ZEAMMB73_Zm00001d052494 – Pyruvate kinase, Zea mays [A0A1D6QHK0]

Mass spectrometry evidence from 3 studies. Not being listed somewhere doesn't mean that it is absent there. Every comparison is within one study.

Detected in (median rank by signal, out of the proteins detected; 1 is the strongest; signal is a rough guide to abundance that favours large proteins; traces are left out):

root (Zea mays with Herbaspirillum seropedicae) — #150 of 1000 (1 study)
leaf — #320 of 1700 (1 study)
embryo — #910 of 1700 (1 study)